== Hnrnpl (Uncharacterized protein) in Cavia porcellus ==

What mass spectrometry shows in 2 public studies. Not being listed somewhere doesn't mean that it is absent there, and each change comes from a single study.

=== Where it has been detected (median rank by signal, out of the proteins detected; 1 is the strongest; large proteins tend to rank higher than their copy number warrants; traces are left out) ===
- retina | no. 110 of 6600 (1 study)
- choroid | no. 310 of 6700 (1 study)
- sclera | no. 340 of 6100 (1 study)
- cochlea | no. 600 of 1300 (1 study)